== GEO07746p1 (Pfdn1) in Drosophila melanogaster ==

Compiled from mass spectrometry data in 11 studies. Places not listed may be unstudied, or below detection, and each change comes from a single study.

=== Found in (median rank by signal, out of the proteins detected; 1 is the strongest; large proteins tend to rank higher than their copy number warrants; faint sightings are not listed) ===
larva  #550 of 5100 (2 studies, 450 to 650)
testis  #1000 of 5700 (1 study)
S2R+ cells  #990 of 4200 (1 study)
prepupa  #1300 of 6900 (1 study)
embryo  #660 of 1600 (1 study)
S2 cells  #760 of 1400 (1 study)
S2 cells (Drosophila melanogaster with Cricket paralysis virus)  #760 of 1400 (1 study)
head  #2400 of 5300 (3 studies, 2100 to 3100)

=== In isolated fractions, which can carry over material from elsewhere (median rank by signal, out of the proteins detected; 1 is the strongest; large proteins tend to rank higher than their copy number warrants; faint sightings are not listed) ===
L2-4 cells, cytoplasm  #470 of 3300 (1 study)
L2-4 cells, membranes  #810 of 3900 (1 study)

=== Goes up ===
salm knockdown vs wild type — indirect flight muscles of adult Drosophila melanogaster — 1.8× (n=2)

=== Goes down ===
POLγ exonuclease-deficient mtDNA mutator vs tamas wild-type control — fat body of third instar Drosophila melanogaster larvae — 2× (n=4)

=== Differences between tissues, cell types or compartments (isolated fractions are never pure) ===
jump muscle vs flight muscle — Drosophila melanogaster — 2.4× higher (n=2)